# Rattus norvegicus Tumor protein D52 (Tpd52) [A0A0G2K865]

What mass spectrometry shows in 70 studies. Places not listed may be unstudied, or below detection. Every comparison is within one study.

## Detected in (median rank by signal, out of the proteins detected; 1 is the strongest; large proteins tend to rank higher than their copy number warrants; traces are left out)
submandibular gland: rank 250 of 4700 (1 study)
trigeminal ganglion: rank 380 of 4800 (1 study)
cerebellum molecular layer: rank 510 of 5100 (1 study)
visual cortex: rank 360 of 1900 (1 study)
PC12 cells: rank 510 of 3700 (2 studies, 480 to 540)
cerebellar white matter: rank 610 of 4900 (1 study)
prostate: rank 910 of 3900 (1 study)
spinal dorsal horn: rank 620 of 1700 (1 study)
kidney tubules: rank 1200 of 5900 (1 study)
NR8383 cells: rank 1200 of 6000 (1 study)
colon: rank 670 of 1800 (1 study)
INS-1E cells: rank 1300 of 6300 (2 studies, 1200 to 1300)
frontal cortex: rank 1200 of 5800 (2 studies, 1200 to 1300)
cultured neuronal cells: rank 1300 of 6300 (1 study)
neurointermediate lobe of pituitary: rank 1400 of 7400 (2 studies, 1100 to 1700)
kidney: rank 1400 of 6200 (4 studies, 910 to 2700)
hippocampus: rank 1200 of 4200 (10 studies, middle half 1100 to 1600)
lung: rank 1700 of 7600 (2 studies, 1500 to 2000)
brain: rank 1200 of 3300 (5 studies, 930 to 1700)
cerebral cortex: rank 1300 of 3900 (1 study)
Sertoli cells: rank 1400 of 4400 (1 study)
spinal cord: rank 1700 of 6700 (2 studies, 1100 to 2300)
neocortex: rank 1200 of 3300 (1 study)
bronchoalveolar lavage fluid: rank 720 of 1100 (1 study)
medial prefrontal cortex: rank 1500 of 4500 (1 study)
medial amygdala: rank 1600 of 4500 (1 study)
thymus: rank 1500 of 3800 (1 study)
glomerulus: rank 1900 of 6200 (1 study)
cortical neurons: rank 1700 of 4700 (1 study)
heart primordium: rank 2100 of 7200 (1 study)
cardiomyocytes: rank 1800 of 4700 (2 studies, 1400 to 2200)
nucleus accumbens: rank 2100 of 5900 (2 studies)
cochlea: rank 1200 of 2000 (1 study)
INS-1 cells: rank 2000 of 5000 (1 study)
bone marrow mesenchymal stromal cells: rank 2500 of 7300 (1 study)
heart: rank 2100 of 4400 (2 studies, 730 to 3500)
liver: rank 2100 of 3800 (6 studies, 1500 to 2900)
heart left ventricle: rank 1800 of 2800 (1 study)
primitive heart tube: rank 3000 of 7100 (1 study)
testis: rank 2500 of 4400 (2 studies, 1300 to 3600)
left atrium: rank 2900 of 5600 (1 study)
spermatids: rank 2500 of 4200 (1 study)
right atrium: rank 3000 of 5700 (1 study)
spermatocytes: rank 2600 of 4300 (1 study)
oligodendrocyte precursor cells: rank 2400 of 3400 (1 study)
R28 cells: rank 2700 of 4200 (1 study)
left ventricle: rank 3400 of 5400 (1 study)
atrial cardiomyocytes: rank 3100 of 4400 (1 study)

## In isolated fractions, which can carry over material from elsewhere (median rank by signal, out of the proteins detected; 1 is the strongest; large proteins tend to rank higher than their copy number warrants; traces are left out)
INS-1E cells, cytoplasm: rank 630 of 6800 (1 study)
brain, synaptic vesicles: rank 460 of 3200 (1 study)
frontal cortex, synaptosomes: rank 1100 of 6700 (1 study)
hippocampus, synaptoneurosomes: rank 1000 of 3800 (1 study)

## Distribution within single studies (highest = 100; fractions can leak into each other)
lung 100, kidney 64, testis 40
tumor cell spheroids 100, angiotumoroids 81, microvascular fragment spheroids 16
fractions of INS-1E cells: cytoplasm 100, whole 35, membranes 6, nucleus 3

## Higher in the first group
angiotumoroid (tumor cells plus microvascular fragments) vs microvascular fragment spheroid [angiotumoroids of primary rat breast tumor cells co-cultured with adipose-derived microvascular fragments in low-attachment culture vs spheroids of rat adipose-derived microvascular fragments grown in low-attachment culture]: 5.2x (n=4)
TNBS-induced ulcerative colitis vs untreated control [colon tissue of rats]: 1.8x (n=3)

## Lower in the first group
1 day of differentiation vs undifferentiated myoblasts [membrane-enriched fraction of rat L6 myoblast cell line differentiated into myotubes]: 1.4x (n=3)
3 days of differentiation vs undifferentiated myoblasts [membrane-enriched fraction of rat L6 myoblast cell line differentiated into myotubes]: 1.6x (n=3)
7-day myotubes vs undifferentiated myoblasts [membrane-enriched fraction of rat L6 myoblast cell line differentiated into myotubes]: 2x (n=3)
Tbx18 transduction vs GFP transduction [neonatal rat ventricular myocytes in culture]: 1.5x (n=5)
3D spheroid culture vs 2D monolayer culture [primary cells from DMBA-induced mammary tumours of female Wistar rats, expanded in culture]: 1.6x (n=5)

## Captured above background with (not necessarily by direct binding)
wild-type 14-3-3 pull-down vs K49E mutant 14-3-3 pull-down, both with vehicle [GST-14-3-3 epsilon pull-downs from cortical neuron lysate of embryonic rats]: quantified only in WT vehicle (n=3)

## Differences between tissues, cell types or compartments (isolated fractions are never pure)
brain vs liver [Rattus norvegicus]: 2.3x higher (n=3)
defect callus with scaffold vs contralateral bone, diabetic rats, 21 days [femoral bone tissue of rats]: 1.6x higher (n=4)
cytoplasm vs total lysate [Rattus norvegicus INS-1E cells]: 2.3x higher (n=3)
membrane fraction vs total lysate [Rattus norvegicus INS-1E cells]: 5.4x lower (n=3)
nucleus vs total lysate [Rattus norvegicus INS-1E cells]: 12x lower (n=3)
kidney vs liver [Rattus norvegicus]: 2.1x higher (n=3)
right atrium vs right ventricle [heart tissue of rats]: 2.1x higher (n=3)
testis vs kidney [Rattus norvegicus]: 1.6x lower (n=4)